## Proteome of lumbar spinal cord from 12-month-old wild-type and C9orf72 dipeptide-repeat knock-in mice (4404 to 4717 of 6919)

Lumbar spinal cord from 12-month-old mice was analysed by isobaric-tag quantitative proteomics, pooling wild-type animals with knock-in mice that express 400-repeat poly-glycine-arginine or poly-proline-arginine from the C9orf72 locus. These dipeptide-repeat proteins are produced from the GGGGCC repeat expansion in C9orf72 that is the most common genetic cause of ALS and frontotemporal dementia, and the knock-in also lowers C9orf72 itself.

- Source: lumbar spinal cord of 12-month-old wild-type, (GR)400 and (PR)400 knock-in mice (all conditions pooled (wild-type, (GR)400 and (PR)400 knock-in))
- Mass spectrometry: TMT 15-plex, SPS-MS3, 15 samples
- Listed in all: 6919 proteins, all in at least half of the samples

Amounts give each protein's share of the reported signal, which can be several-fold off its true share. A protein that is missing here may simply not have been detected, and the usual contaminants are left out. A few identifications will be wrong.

| rank | gene | share (ppm) |
| --- | --- | --- |
| 4404 | Gdpgp1 | 14 |
| 4405 | Arhgef18 | 14 |
| 4406 | D8Ertd738e | 14 |
| 4407 | Abca3 | 14 |
| 4408 | Csnk1d | 14 |
| 4409 | Epha4 | 14 |
| 4410 | Xdh | 14 |
| 4411 | Fggy | 14 |
| 4412 | Snrk | 14 |
| 4413 | Mtco1 | 14 |
| 4414 | Aoc3 | 14 |
| 4415 | Vamp4 | 14 |
| 4416 | Ogfr | 14 |
| 4417 | Prmt8 | 14 |
| 4418 | Cyp2d11 | 14 |
| 4419 | Naa30 | 14 |
| 4420 | Tmprss5 | 14 |
| 4421 | Uaca | 14 |
| 4422 | Ndel1 | 14 |
| 4423 | Mup18/Mup6/Mup11/… | 14 |
| 4424 | Ciao1 | 14 |
| 4425 | Smad5 | 14 |
| 4426 | Ikbkg | 14 |
| 4427 | Sin3a | 14 |
| 4428 | Arhgef17 | 14 |
| 4429 | Snx7 | 14 |
| 4430 | Pmvk | 14 |
| 4431 | Gopc | 14 |
| 4432 | Dstyk | 14 |
| 4433 | Dnajc9 | 14 |
| 4434 | Wdr5 | 14 |
| 4435 | Adcy2 | 14 |
| 4436 | Rab12 | 14 |
| 4437 | Psmd10 | 14 |
| 4438 | Stxbp2 | 14 |
| 4439 | Sgsm3 | 14 |
| 4440 | Arhgef10l | 14 |
| 4441 | Cpt1c | 14 |
| 4442 | Ptprj | 14 |
| 4443 | Clec16a | 14 |
| 4444 | Tbc1d10a | 14 |
| 4445 | Abca1 | 14 |
| 4446 | Fer | 14 |
| 4447 | Cmc2 | 14 |
| 4448 | Map9 | 14 |
| 4449 | Ubap2 | 14 |
| 4450 | Srp9 | 14 |
| 4451 | Mcee | 14 |
| 4452 | Acp3 | 14 |
| 4453 | Tbl2 | 14 |
| 4454 | Ift74 | 14 |
| 4455 | Akt2 | 14 |
| 4456 | Sh3pxd2a | 14 |
| 4457 | Matn4 | 14 |
| 4458 | F13a1 | 14 |
| 4459 | Birc2 | 14 |
| 4460 | Grb10 | 14 |
| 4461 | Naa38 | 14 |
| 4462 | Pld2 | 14 |
| 4463 | Mfap1b/Mfap1a | 14 |
| 4464 | Anp32b | 14 |
| 4465 | Tfe3 | 14 |
| 4466 | Fam83b | 14 |
| 4467 | Lmtk2 | 14 |
| 4468 | Pkn2 | 14 |
| 4469 | Get4 | 14 |
| 4470 | Inpp5b | 14 |
| 4471 | Seh1l | 14 |
| 4472 | Mcm3ap | 14 |
| 4473 | Nubpl | 14 |
| 4474 | Tk2 | 14 |
| 4475 | Srgap1 | 14 |
| 4476 | Fam171a2 | 14 |
| 4477 | Bola1 | 14 |
| 4478 | Supt6h | 14 |
| 4479 | Rbm10 | 14 |
| 4480 | Mettl13 | 14 |
| 4481 | Mdm1 | 14 |
| 4482 | Rwdd4 | 14 |
| 4483 | Islr | 14 |
| 4484 | Apc2 | 14 |
| 4485 | Akain1 | 13 |
| 4486 | Galnt2 | 13 |
| 4487 | Csrp2 | 13 |
| 4488 | Trpv1 | 13 |
| 4489 | Paip1 | 13 |
| 4490 | Dhrs13 | 13 |
| 4491 | Sike1 | 13 |
| 4492 | Hmgb2 | 13 |
| 4493 | Dagla | 13 |
| 4494 | Gjc3 | 13 |
| 4495 | Aasdhppt | 13 |
| 4496 | Mrps25 | 13 |
| 4497 | Luc7l | 13 |
| 4498 | Cars2 | 13 |
| 4499 | Golga1 | 13 |
| 4500 | Fa2h | 13 |
| 4501 | Nhsl1 | 13 |
| 4502 | Cnpy4 | 13 |
| 4503 | Unc80 | 13 |
| 4504 | Smtn | 13 |
| 4505 | Rtf1 | 13 |
| 4506 | Lrig1 | 13 |
| 4507 | Unk | 13 |
| 4508 | Bace1 | 13 |
| 4509 | Srpk1 | 13 |
| 4510 | Rimoc1 | 13 |
| 4511 | Lrrc8c | 13 |
| 4512 | Maip1 | 13 |
| 4513 | Txn2 | 13 |
| 4514 | Slain1 | 13 |
| 4515 | Tusc3 | 13 |
| 4516 | Mtus2 | 13 |
| 4517 | Fhit | 13 |
| 4518 | Ccdc186 | 13 |
| 4519 | Snx15 | 13 |
| 4520 | Foxred1 | 13 |
| 4521 | Sphk2 | 13 |
| 4522 | Stx6 | 13 |
| 4523 | Irgm1 | 13 |
| 4524 | Lmf2 | 13 |
| 4525 | Zcchc24 | 13 |
| 4526 | Isca1 | 13 |
| 4527 | Bcl2l1 | 13 |
| 4528 | Klhl22 | 13 |
| 4529 | Tmem35a | 13 |
| 4530 | Wdr41 | 13 |
| 4531 | Commd7 | 13 |
| 4532 | Rnf181 | 13 |
| 4533 | Mon1b | 13 |
| 4534 | Cobl | 13 |
| 4535 | Phf5a | 13 |
| 4536 | Sdc4 | 13 |
| 4537 | Slc4a2 | 13 |
| 4538 | Otulin | 13 |
| 4539 | Cpsf3 | 13 |
| 4540 | Fam20b | 13 |
| 4541 | Aftph | 13 |
| 4542 | Ssu72 | 13 |
| 4543 | Chchd2 | 13 |
| 4544 | Tmsb10 | 13 |
| 4545 | Adcyap1 | 13 |
| 4546 | Cyria | 13 |
| 4547 | Grk6 | 13 |
| 4548 | Dnajb6 | 13 |
| 4549 | Asic1 | 13 |
| 4550 | Wdr73 | 13 |
| 4551 | Tnks | 13 |
| 4552 | Stxbp4/Piwil4 | 13 |
| 4553 | Ferry3 | 13 |
| 4554 | Q9D9H8 | 13 |
| 4555 | Cenpe | 13 |
| 4556 | Pik3ca | 13 |
| 4557 | Txnl4a | 13 |
| 4558 | Begain | 13 |
| 4559 | Mtpn | 13 |
| 4560 | Pnpla8 | 13 |
| 4561 | Abhd17b | 13 |
| 4562 | Marchf5 | 13 |
| 4563 | Scn2b | 13 |
| 4564 | Nxt2/Nxt1 | 13 |
| 4565 | Eny2 | 13 |
| 4566 | Apbb2 | 13 |
| 4567 | Luc7l3 | 13 |
| 4568 | Epb42 | 13 |
| 4569 | Mrpl14 | 13 |
| 4570 | Rpl22 | 13 |
| 4571 | Anks1b | 13 |
| 4572 | Extl2 | 13 |
| 4573 | Slc29a2 | 13 |
| 4574 | Crnkl1 | 13 |
| 4575 | Itpk1 | 13 |
| 4576 | Dennd10 | 13 |
| 4577 | Tbl1x | 13 |
| 4578 | Grid1 | 13 |
| 4579 | Iah1 | 13 |
| 4580 | Ccm2 | 13 |
| 4581 | Aldh1l2 | 13 |
| 4582 | Smarcal1 | 13 |
| 4583 | Tmem19 | 13 |
| 4584 | Brd4 | 13 |
| 4585 | Egln1 | 13 |
| 4586 | Gls2 | 12 |
| 4587 | Gab2 | 12 |
| 4588 | Hif1an | 12 |
| 4589 | Spcs2 | 12 |
| 4590 | Doc2a | 12 |
| 4591 | Trmu | 12 |
| 4592 | Nenf | 12 |
| 4593 | Stk25 | 12 |
| 4594 | Trmt1 | 12 |
| 4595 | Snrnp40 | 12 |
| 4596 | Mrpl47 | 12 |
| 4597 | Rabl2 | 12 |
| 4598 | Akap8l | 12 |
| 4599 | Ube2h | 12 |
| 4600 | Aox1 | 12 |
| 4601 | Thnsl2 | 12 |
| 4602 | Znf706 | 12 |
| 4603 | Lsm4 | 12 |
| 4604 | Sos2 | 12 |
| 4605 | Ncstn | 12 |
| 4606 | Mon1a | 12 |
| 4607 | Kcmf1 | 12 |
| 4608 | Lsm8 | 12 |
| 4609 | Nudt19 | 12 |
| 4610 | Cyp46a1 | 12 |
| 4611 | Fmo1 | 12 |
| 4612 | Dennd4b | 12 |
| 4613 | Git2 | 12 |
| 4614 | Bri3bp | 12 |
| 4615 | Glb1 | 12 |
| 4616 | Fhl2 | 12 |
| 4617 | Cdh5 | 12 |
| 4618 | Prickle2 | 12 |
| 4619 | Stmn2 | 12 |
| 4620 | Ipo11 | 12 |
| 4621 | Babam1 | 12 |
| 4622 | Cnot10 | 12 |
| 4623 | Tpbg | 12 |
| 4624 | Myo9b | 12 |
| 4625 | Steap3 | 12 |
| 4626 | Plscr3 | 12 |
| 4627 | Igfbp5 | 12 |
| 4628 | Wdsub1 | 12 |
| 4629 | P4ha1 | 12 |
| 4630 | Nfic | 12 |
| 4631 | Mgrn1 | 12 |
| 4632 | Trim56 | 12 |
| 4633 | Ndufb3 | 12 |
| 4634 | Abcb10 | 12 |
| 4635 | Ttll7 | 12 |
| 4636 | Hax1 | 12 |
| 4637 | Snupn | 12 |
| 4638 | Hmgb3 | 12 |
| 4639 | Cox17 | 12 |
| 4640 | Mkln1 | 12 |
| 4641 | Pde4dip | 12 |
| 4642 | Col11a1/Col5a1 | 12 |
| 4643 | Tbc1d22a | 12 |
| 4644 | Naaa | 12 |
| 4645 | Nosip | 12 |
| 4646 | Vamp1 | 12 |
| 4647 | Efemp1 | 12 |
| 4648 | Cstf3 | 12 |
| 4649 | Acot8 | 12 |
| 4650 | Trmt6 | 12 |
| 4651 | Xrn2 | 12 |
| 4652 | Grin2a | 12 |
| 4653 | Yrdc | 12 |
| 4654 | Dennd1a | 12 |
| 4655 | Igsf21 | 12 |
| 4656 | Myo19 | 12 |
| 4657 | Rabepk | 12 |
| 4658 | Synpo | 12 |
| 4659 | Ephb2 | 12 |
| 4660 | Kcnh2 | 12 |
| 4661 | Bbox1 | 12 |
| 4662 | Ssr4 | 12 |
| 4663 | Cyp20a1 | 12 |
| 4664 | Cdh20 | 12 |
| 4665 | Q6PIU9 | 12 |
| 4666 | Ralbp1 | 12 |
| 4667 | Slc4a7 | 12 |
| 4668 | Stag2 | 12 |
| 4669 | Ddx20 | 12 |
| 4670 | Ahdc1 | 12 |
| 4671 | Khdrbs2 | 12 |
| 4672 | Coq8b | 12 |
| 4673 | Dpcd | 12 |
| 4674 | Nup54 | 12 |
| 4675 | Arhgap31 | 12 |
| 4676 | Chmp1b2 | 12 |
| 4677 | Itprid2 | 12 |
| 4678 | Ralb | 12 |
| 4679 | Grb14 | 12 |
| 4680 | Sh2d3c | 12 |
| 4681 | Ifitm10 | 12 |
| 4682 | Trmt112 | 12 |
| 4683 | Xrcc6 | 12 |
| 4684 | Commd3 | 12 |
| 4685 | Epb41l5 | 12 |
| 4686 | Rnf20 | 12 |
| 4687 | Tmed8 | 12 |
| 4688 | Mus81 | 12 |
| 4689 | Pdzd11 | 12 |
| 4690 | Ramp1 | 12 |
| 4691 | Sft2d2 | 12 |
| 4692 | Minpp1 | 12 |
| 4693 | Phkg2 | 12 |
| 4694 | Ip6k1 | 12 |
| 4695 | Psmb8 | 12 |
| 4696 | Palld | 11 |
| 4697 | Creld2 | 11 |
| 4698 | Ptgs1 | 11 |
| 4699 | Ctcf | 11 |
| 4700 | Mapkapk2 | 11 |
| 4701 | Derpc | 11 |
| 4702 | Insr | 11 |
| 4703 | Tsc22d1 | 11 |
| 4704 | Pou4f2 | 11 |
| 4705 | Cbfb | 11 |
| 4706 | Kcnma1 | 11 |
| 4707 | Rps27 | 11 |
| 4708 | Serpini1 | 11 |
| 4709 | Sypl1 | 11 |
| 4710 | Igsf3 | 11 |
| 4711 | Adpgk | 11 |
| 4712 | Mta1 | 11 |
| 4713 | Wdfy4 | 11 |
| 4714 | Rhof | 11 |
| 4715 | Smyd2 | 11 |
| 4716 | Fkbp9 | 11 |
| 4717 | Top3b | 11 |